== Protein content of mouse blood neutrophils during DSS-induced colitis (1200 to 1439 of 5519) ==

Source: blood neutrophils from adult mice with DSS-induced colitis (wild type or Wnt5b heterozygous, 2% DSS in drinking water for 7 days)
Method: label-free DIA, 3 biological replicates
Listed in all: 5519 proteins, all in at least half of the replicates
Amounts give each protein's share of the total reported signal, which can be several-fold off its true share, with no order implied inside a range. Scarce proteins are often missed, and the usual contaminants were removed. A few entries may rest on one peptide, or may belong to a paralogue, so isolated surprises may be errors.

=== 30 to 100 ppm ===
Aacs
Abcd1
Abce1
Acap1
Acap2
Acin1
Actl6a
Actr1a
Adrm1
Afg3l2
Agpat2
Ahctf1
Akr1a1
Aldh16a1
Ankrd13a
Ankrd27
Ano10
Anxa6
Ap3s1
Apeh
Arf6
Arrb1
Asns
Atp6v1h
Bsg
Bst1
Btk
Cab39
Cad
Carhsp1
Casp1
Cblb
Ccar1
Ccdc88b
Cdk2
Cdkn1b
Cebpe
Cep128
Cggbp1
Chchd2
Chmp2a
Clns1a
Cmas
Cnbp
Cope
Cops6
Csnk2b
Csrp1
Cstb
Cstf2
Ctbp1
Ctsc
Ddx1
Dgat1
Dnajc8
Dtymk
Dync1i2
Ear2
Eif2a
Eif3f
Eif3m
Eps15
Ermp1
Erp44
F5
Fam32a
Fau
Fbl
Fbxl22
Fcgr4
Fgg
Fkbp3
Fpr1
Gabarap
Galk1
Gapvd1
Gatm
Gbe1
Get3
Gm2a
Gmps
Gpr84
Gps1
Gspt1
Gstp1
Gtpbp1
H3c1
Hacd2
Hdgf
Hdlbp
Hmga1
Hmgcl
Hpx
Hsd11b1
Hsd17b10
Hvcn1
Iars1
Ide
Igfn1
Inpp1
Isyna1
Itgb3
Itsn2
Lamtor3
Lnpep
Lrpap1
Lsm6
Lsm7
M6pr
Map2k4
Map2k6
Mat2b
Mcm7
Me2
Mlkl
Mtmr3
Myg1
Naip2
Napa
Nbeal2
Nlrx1
Nop56
Nras
Nrdc
Nt5c3a
Nucb2
Nucks1
Nudt3
Nup210
Oas1a
Orm1
Oxsr1
Pabpn1
Pcmt1
Pdcd6
Pdhb
Pdlim5
Pdlim7
Pds5a
Pds5b
Pef1
Pfdn2
Pfkl
Phf5a
Pi16
Picalm
Pitpnb
Pkn1
Plekhg3
Ppil4
Ppm1a
Ppp1r18
Ppp2r5a
Ppp6r1
Prcp
Prdx3
Psmb5
Psmd3
Psmd5
Psmd6
Psmd8
Psmd9
Ptbp2
Ptgr3
Ptpn7
Pts
Puf60
Q91WE4 – UPF0729 protein C18orf32 homolog
Rab22a
Rab32
Rab4b
Rangap1
Rap2c
Rbm8a
Rdh12
Rela
Rock1
Rock2
Rpl21
Rps15
Rps27
RTRAF
Sar1b
Scamp3
Sephs1
Septin11
Septin7
Sf3a1
Sfxn1
Sh3glb1
Slc16a3
Slc25a12
Slc28a2
Slk
Smarca5
Smarcc1
Smarcc2
Smc3
Snap29
Snw1
Snx12
Snx2
Snx27
Sord
Sp110
Srsf10
Srsf5
Stat5b
Stk38
Stt3a
Stx11
Surf4
Sypl1
Tap2
Tas2r41
Tcerg1
Tiprl
Tm9sf2
Tmed9
Tom1
Top2a
Top2b
Tor1aip1
Tra2a
Trip13
Tsc22d4
Tsn
Uchl3
Ugt1a7
Unc13d
Uqcrb
Uqcrh
Uso1
Usp4
Usp9x
Vdac3
Vps25
Vta1
Wdr5
Yars1